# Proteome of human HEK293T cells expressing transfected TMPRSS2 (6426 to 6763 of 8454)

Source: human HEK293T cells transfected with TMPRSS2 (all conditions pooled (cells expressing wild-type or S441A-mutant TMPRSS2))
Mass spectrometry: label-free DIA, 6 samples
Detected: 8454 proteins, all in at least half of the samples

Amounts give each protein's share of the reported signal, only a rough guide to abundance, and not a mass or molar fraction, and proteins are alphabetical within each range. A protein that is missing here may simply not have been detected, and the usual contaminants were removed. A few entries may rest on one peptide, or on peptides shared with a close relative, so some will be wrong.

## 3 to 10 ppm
AASDH (Beta-alanine-activating enzyme); AATF (Protein AATF); ABHD17B (Alpha/beta hydrolase domain-containing protein 17B); ABHD4 ((Lyso)-N-acylphosphatidylethanolamine lipase); ADAM10 (Disintegrin and metalloproteinase domain-containing protein 10); AGTRAP (Type-1 angiotensin II receptor-associated protein); AKAP11 (A-kinase anchor protein 11); ALG13 (UDP-N-acetylglucosamine transferase subunit ALG13); ALG3 (Dol-P-Man:Man(5)GlcNAc(2)-PP-Dol alpha-1,3-mannosyltransferase); ALKBH1 (Nucleic acid dioxygenase ALKBH1); ALKBH3 (Alpha-ketoglutarate-dependent dioxygenase alkB homolog 3); ALKBH8 (tRNA (carboxymethyluridine(34)-5-O)-methyltransferase ALKBH8); AMER1 (APC membrane recruitment protein 1); ANAPC11 (Anaphase-promoting complex subunit 11); ANK1 (Ankyrin-1); ANKEF1 (Ankyrin repeat and EF-hand domain-containing protein 1); ANKRD26 (Ankyrin repeat domain-containing protein 26); ANKRD44 (Serine/threonine-protein phosphatase 6 regulatory ankyrin repeat subunit B); APBA3 (Amyloid-beta A4 precursor protein-binding family A member 3); ARHGAP8 (Rho GTPase-activating protein 8); ARHGEF10 (Rho guanine nucleotide exchange factor 10); ARRDC1 (Arrestin domain-containing protein 1); ASS1 (Argininosuccinate synthase); ATF3 (Cyclic AMP-dependent transcription factor ATF-3); ATG12 (Ubiquitin-like protein ATG12); ATL1 (Atlastin-1); AXIN1 (Axin-1); B3GNTL1 (Queuosine-tRNA galactosyltransferase); BAD (Bcl2-associated agonist of cell death).
BBS5 (BBSome complex member BBS5); BCKDK (Branched-chain alpha-ketoacid dehydrogenase kinase); BCL11A (BCL11 transcription factor A); BCL9L (B-cell CLL/lymphoma 9-like protein); BCO1 (Beta,beta-carotene 15,15'-dioxygenase); BTBD1 (BTB/POZ domain-containing protein 1); BTN2A1 (Butyrophilin subfamily 2 member A1); C1orf21 (Uncharacterized protein C1orf21); C2CD2L (Phospholipid transfer protein C2CD2L); CABLES1 (CDK5 and ABL1 enzyme substrate 1); CAMK4 (Calcium/calmodulin-dependent protein kinase type IV); CAPN15 (Calpain-15); CASKIN1 (Caskin-1); CASKIN2 (Caskin-2); CASZ1 (Zinc finger protein castor homolog 1); CAVIN1 (Caveolae-associated protein 1); CBX7 (Chromobox protein homolog 7); CCDC120 (Coiled-coil domain-containing protein 120); CCDC138 (Coiled-coil domain-containing protein 138); CCDC92 (Coiled-coil domain-containing protein 92); CCNT2 (Cyclin-T2); CD46 (Membrane cofactor protein); CDCA4 (Cell division cycle-associated protein 4); CDIN1 (CDAN1-interacting nuclease 1); CELSR2 (Cadherin EGF LAG seven-pass G-type receptor 2); CEP164 (Centrosomal protein of 164 kDa); CEP55 (Centrosomal protein of 55 kDa); CEP63 (Centrosomal protein of 63 kDa); CERS6 (Ceramide synthase 6).
CFAP36 (Cilia- and flagella-associated protein 36); CHD6 (Chromodomain-helicase-DNA-binding protein 6); CHM (Rab proteins geranylgeranyltransferase component A 1); CIC (Protein capicua homolog); CLUAP1 (Clusterin-associated protein 1); CNTNAP1 (Contactin-associated protein 1); CNTRL (Centriolin); COQ10B (Coenzyme Q-binding protein COQ10 homolog B, mitochondrial); CPNE8 (Copine-8); CRTC3 (CREB-regulated transcription coactivator 3); CSAD (Cysteine sulfinic acid decarboxylase); CUEDC1 (CUE domain-containing protein 1); CUEDC2 (CUE domain-containing protein 2); CYREN (Cell cycle regulator of non-homologous end joining); DBF4B (Protein DBF4 homolog B); DCAF4 (DDB1- and CUL4-associated factor 4); DCLK2 (Serine/threonine-protein kinase DCLK2); DDX60 (Probable ATP-dependent RNA helicase DDX60); DEPTOR (DEP domain-containing mTOR-interacting protein); DNA2 (DNA replication ATP-dependent helicase/nuclease DNA2); DNAH14 (Dynein axonemal heavy chain 14); DNAJB2 (DnaJ homolog subfamily B member 2); DOP1A (Protein DOP1A); DOP1B (Protein DOP1B); DOT1L (Histone-lysine N-methyltransferase, H3 lysine-79 specific); DPF3 (Zinc finger protein DPF3); DPH7 (Diphthine methyltransferase); DUSP19 (Dual specificity protein phosphatase 19); DYM (Dymeclin).
DYNLL1/DYNLL2 (Dynein light chain 1, cytoplasmic); DYNLT2B (Dynein light chain Tctex-type protein 2B); E2F7 (Transcription factor E2F7); E2F8 (Transcription factor E2F8); EDARADD (Ectodysplasin-A receptor-associated adapter protein); ELF2 (ETS-related transcription factor Elf-2); EMC3 (ER membrane protein complex subunit 3); ENSEMBL:ENSBTAP00000034412; ENTPD5 (Nucleoside diphosphate phosphatase ENTPD5); EPHA4 (Ephrin type-A receptor 4); ERAP2 (Endoplasmic reticulum aminopeptidase 2); ESRP2 (Epithelial splicing regulatory protein 2); FAM117A (Protein FAM117A); FAM185A (Protein FAM185A); FAM200C (Protein FAM200C); FAM89A (Protein FAM89A); FAM8A1 (Protein FAM8A1); FBLIM1 (Filamin-binding LIM protein 1); FBXL12 (F-box/LRR-repeat protein 12); FBXO21 (F-box only protein 21); FBXW9 (F-box/WD repeat-containing protein 9); FGD4 (FYVE, RhoGEF and PH domain-containing protein 4); FMNL3 (Formin-like protein 3); GAB2 (GRB2-associated-binding protein 2); GALNT11 (Polypeptide N-acetylgalactosaminyltransferase 11); GIGYF1 (GRB10-interacting GYF protein 1); GLB1L2 (Beta-galactosidase-1-like protein 2); GPATCH2 (G patch domain-containing protein 2); GPR108 (Protein GPR108).
GREB1L (GREB1-like protein); GRIP1 (Glutamate receptor-interacting protein 1); GTF2H2 (General transcription factor IIH subunit 2); GTF2H3 (General transcription factor IIH subunit 3); GTPBP2 (GTP-binding protein 2); HDAC7 (Histone deacetylase 7); HERC1 (Probable E3 ubiquitin-protein ligase HERC1); HERC3 (Probable E3 ubiquitin-protein ligase HERC3); HIC2 (Hypermethylated in cancer 2 protein); HIVEP1 (Zinc finger protein 40); HMBOX1 (Homeobox-containing protein 1); HMGXB3 (HMG domain-containing protein 3); HOXA11 (Homeobox protein Hox-A11); HOXA3/HOXB3/HOXD3 (Homeobox protein Hox-A3); HOXA9 (Homeobox protein Hox-A9); HOXB6 (Homeobox protein Hox-B6); HROB (Homologous recombination OB-fold protein); HSPBAP1 (HSPB1-associated protein 1); IDS (Iduronate 2-sulfatase); IFT81 (Intraflagellar transport protein 81 homolog); INSL3 (Insulin-like 3); INTS6L (Integrator complex subunit 6-like); IRS1 (Insulin receptor substrate 1); ISG15 (Ubiquitin-like protein ISG15); ITGA7 (Integrin alpha-7); KBTBD8 (Kelch repeat and BTB domain-containing protein 8); KCTD10 (BTB/POZ domain-containing adapter for CUL3-mediated RhoA degradation protein 3); KCTD9 (BTB/POZ domain-containing protein KCTD9); KDM7A (Lysine-specific demethylase 7A).
KHDC4 (KH homology domain-containing protein 4); KIAA1586 (E3 SUMO-protein ligase KIAA1586); KLHL14 (Kelch-like protein 14); KLHL5 (Kelch-like protein 5); LAMC1 (Laminin subunit gamma-1); LDHC (L-lactate dehydrogenase C chain); LDHD (Probable D-lactate dehydrogenase, mitochondrial); LEF1 (Lymphoid enhancer-binding factor 1); LMOD1 (Leiomodin-1); LNX2 (Ligand of Numb protein X 2); LPCAT2 (Lysophosphatidylcholine acyltransferase 2); LPCAT4 (Lysophospholipid acyltransferase LPCAT4); LPIN1 (Phosphatidate phosphatase LPIN1); LPIN3 (Phosphatidate phosphatase LPIN3); LRR1 (Leucine-rich repeat protein 1); LRRC8B (Volume-regulated anion channel subunit LRRC8B); MAEA (E3 ubiquitin-protein transferase MAEA); MAFK (Transcription factor MafK); MAML1 (Mastermind-like protein 1); MAP3K6 (Mitogen-activated protein kinase kinase kinase 6); MAU2 (MAU2 chromatid cohesion factor homolog); MEA1 (Male-enhanced antigen 1); MED6 (Mediator of RNA polymerase II transcription subunit 6); MEIS2 (Homeobox protein Meis2); MGAT5 (Alpha-1,6-mannosylglycoprotein 6-beta-N-acetylglucosaminyltransferase A); MGRN1 (E3 ubiquitin-protein ligase MGRN1); Mgu (Uroporphyrinogen-III synthase); MID2 (Probable E3 ubiquitin-protein ligase MID2); MIGA2 (Mitoguardin 2).
MIS18A (Protein Mis18-alpha); MME (Neprilysin); MMP15 (Matrix metalloproteinase-15); MRFAP1L2 (MORF4 family associated protein 1 like 2); MRPL55 (Large ribosomal subunit protein mL55); MSRB3 (Methionine-R-sulfoxide reductase B3); MSX2 (Homeobox protein MSX-2); MTCL2 (Microtubule cross-linking factor 2); MTCL3 (Microtubule cross-linking factor 3); MTERF1 (Transcription termination factor 1, mitochondrial); MTFR2 (Mitochondrial fission regulator 2); MTG2 (Mitochondrial ribosome-associated GTPase 2); N4BP2 (NEDD4-binding protein 2); NCOA4 (Nuclear receptor coactivator 4); NDEL1 (Nuclear distribution protein nudE-like 1); NIN (Ninein); NKAPD1 (Uncharacterized protein NKAPD1); NOL7 (U3 small nucleolar RNA-associated protein NOL7); NOPCHAP1 (NOP protein chaperone 1); NPRL2 (GATOR1 complex protein NPRL2); NPRL3 (GATOR1 complex protein NPRL3); NQO1 (NAD(P)H dehydrogenase [quinone] 1); NRBF2 (Nuclear receptor-binding factor 2); NSMCE2 (E3 SUMO-protein ligase NSE2); NTAQ1 (Protein N-terminal glutamine amidohydrolase); NUDT4B (Diphosphoinositol polyphosphate phosphohydrolase NUDT4B); OAS3 (2'-5'-oligoadenylate synthase 3); OFD1 (Centriole and centriolar satellite protein OFD1); ORMDL2 (ORM1-like protein 2).
OTUB2 (Ubiquitin thioesterase OTUB2); P3H4 (Endoplasmic reticulum protein SC65); PARD6G (Partitioning defective 6 homolog gamma); PARL (Presenilin-associated rhomboid-like protein, mitochondrial); PDCD7 (Programmed cell death protein 7); PEX2 (Peroxisome biogenesis factor 2); PEX6 (Peroxisomal ATPase PEX6); PHACTR2 (Phosphatase and actin regulator 2); PIGX (GPI alpha-1,4-mannosyltransferase I, stabilizing subunit); PINX1 (PIN2/TERF1-interacting telomerase inhibitor 1); PIP5K1C (Phosphatidylinositol 4-phosphate 5-kinase type-1 gamma); PJA1 (E3 ubiquitin-protein ligase Praja-1); PLCD3 (1-phosphatidylinositol 4,5-bisphosphate phosphodiesterase delta-3); PLEKHM2 (Pleckstrin homology domain-containing family M member 2); POFUT2 (GDP-fucose protein O-fucosyltransferase 2); POLH (DNA polymerase eta); POLL (DNA polymerase lambda); POTEJ (POTE ankyrin domain family member J); PPP1R37 (Protein phosphatase 1 regulatory subunit 37); PPP2R3C (Serine/threonine-protein phosphatase 2A regulatory subunit B'' subunit gamma); PRKCE (Protein kinase C epsilon type); PRKCQ (Protein kinase C theta type); PRKD3 (Serine/threonine-protein kinase D3); PROSER1 (Proline and serine-rich protein 1); PSD3 (PH and SEC7 domain-containing protein 3); PTPN3 (Tyrosine-protein phosphatase non-receptor type 3); R3HCC1L (Coiled-coil domain-containing protein R3HCC1L); RAB27A (Ras-related protein Rab-27A); RAB28 (Ras-related protein Rab-28).
RAB31 (Ras-related protein Rab-31); RAB36 (Ras-related protein Rab-36); RAD51 (DNA repair protein RAD51 homolog 1); RALGAPA2 (Ral GTPase-activating protein subunit alpha-2); RALGPS2 (Ras-specific guanine nucleotide-releasing factor RalGPS2); RBM48 (RNA-binding protein 48); RERE (Arginine-glutamic acid dipeptide repeats protein); RFX7 (DNA-binding protein RFX7); RGS10 (Regulator of G-protein signaling 10); RHOQ (Rho-related GTP-binding protein RhoQ); RMDN2 (Regulator of microtubule dynamics protein 2); RNF10 (E3 ubiquitin-protein ligase RNF10); RNF126 (E3 ubiquitin-protein ligase RNF126); ROGDI (Protein rogdi homolog); ROMO1 (Reactive oxygen species modulator 1); ROR1 (Inactive tyrosine-protein kinase transmembrane receptor ROR1); RPS26P11 (Putative ribosomal protein eS26-like); RTEL1 (Regulator of telomere elongation helicase 1); SAT2 (Thialysine N-epsilon-acetyltransferase); SCNM1 (Sodium channel modifier 1); SDHAF4 (Succinate dehydrogenase assembly factor 4, mitochondrial); SDHD (Succinate dehydrogenase [ubiquinone] cytochrome b small subunit, mitochondrial); SDK1 (Protein sidekick-1); SH3GL3 (Endophilin-A3); SIPA1L1 (Signal-induced proliferation-associated 1-like protein 1); SIRPA (Tyrosine-protein phosphatase non-receptor type substrate 1); SIRT5 (NAD-dependent protein deacylase sirtuin-5, mitochondrial); SLC12A7 (Solute carrier family 12 member 7); SLC18B1 (MFS-type transporter SLC18B1).
SLC25A15 (Mitochondrial ornithine transporter 1); SLC25A23 (Mitochondrial adenyl nucleotide antiporter SLC25A23); SLC25A31 (ADP/ATP translocase 4); SLC29A1 (Equilibrative nucleoside transporter 1); SLC2A3 (Solute carrier family 2, facilitated glucose transporter member 3); SLC44A1 (Choline transporter-like protein 1); SLC6A8 (Sodium- and chloride-dependent creatine transporter 1); SLF2 (SMC5-SMC6 complex localization factor protein 2); SLFN5 (Schlafen family member 5); SMAD1 (Mothers against decapentaplegic homolog 1); SMG9 (Nonsense-mediated mRNA decay factor SMG9); SMIM12 (Small integral membrane protein 12); SMIM26 (Small integral membrane protein 26); SMURF2 (E3 ubiquitin-protein ligase SMURF2); SNAPC5 (snRNA-activating protein complex subunit 5); SNX11 (Sorting nexin-11); SNX14 (Sorting nexin-14); SNX15 (Sorting nexin-15); SOD1 (Superoxide dismutase [Cu-Zn]); SOD2 (Superoxide dismutase [Mn], mitochondrial); SPRYD7 (SPRY domain-containing protein 7); SRCIN1 (SRC kinase signaling inhibitor 1); SSR1 (Translocon-associated protein subunit alpha); STIL (SCL-interrupting locus protein); STOML1 (Stomatin-like protein 1); SULT1A3/SULT1A4 (Sulfotransferase 1A3); TAPBP (Tapasin); TATDN2 (3'-5' RNA nuclease TATDN2); TCEA2 (Transcription elongation factor A protein 2).
TECPR1 (Tectonin beta-propeller repeat-containing protein 1); TECPR2 (Tectonin beta-propeller repeat-containing protein 2); TEPSIN (AP-4 complex accessory subunit Tepsin); THG1L (Probable tRNA(His) guanylyltransferase); TIMM17B (Mitochondrial import inner membrane translocase subunit Tim17-B); TMEM120B (Transmembrane protein 120B); TMEM161A (Transmembrane protein 161A); TMEM245 (Transmembrane protein 245); TMEM35B (Transmembrane protein 35B); TNRC18 (Trinucleotide repeat-containing gene 18 protein); TPCN1 (Two pore channel protein 1); TRAPPC6A (Trafficking protein particle complex subunit 6A); TRIM36 (E3 ubiquitin-protein ligase TRIM36); TRIM38 (E3 ubiquitin-protein ligase TRIM38); TRIM9 (E3 ubiquitin-protein ligase TRIM9); TSPYL2 (Testis-specific Y-encoded-like protein 2); TTC3 (E3 ubiquitin-protein ligase TTC3); TTC7B (Tetratricopeptide repeat protein 7B); TTF1 (Transcription termination factor 1); UBE2F (NEDD8-conjugating enzyme UBE2F); UNC93B1 (Protein unc-93 homolog B1); UQCC4 (Ubiquinol-cytochrome c reductase complex assembly factor 4); USP33 (Ubiquitin carboxyl-terminal hydrolase 33); USP54 (Ubiquitin carboxyl-terminal hydrolase 54); UXS1 (UDP-glucuronic acid decarboxylase 1); WRAP73 (WD repeat-containing protein WRAP73); YIPF6 (Protein YIPF6); ZBTB34 (Zinc finger and BTB domain-containing protein 34); ZBTB43 (Zinc finger and BTB domain-containing protein 43).
ZC3H6 (Zinc finger CCCH domain-containing protein 6); ZC3H8 (Zinc finger CCCH domain-containing protein 8); ZCCHC24 (Zinc finger CCHC domain-containing protein 24); ZDHHC5 (Palmitoyltransferase ZDHHC5); ZMIZ2 (Zinc finger MIZ domain-containing protein 2); ZNF140 (Zinc finger protein 140); ZNF277 (Zinc finger protein 277); ZNF330 (Zinc finger protein 330); ZNF385A (Zinc finger protein 385A); ZNF398 (Zinc finger protein 398); ZNF420 (Zinc finger protein 420); ZNF451 (E3 SUMO-protein ligase ZNF451); ZNF460 (Zinc finger protein 460); ZNF524 (Zinc finger protein 524); ZNF597 (Zinc finger protein 597); ZNF646 (Zinc finger protein 646); ZNF770 (Zinc finger protein 770); ZNF783 (Zinc finger protein 783); ZNF865 (Zinc finger protein 865).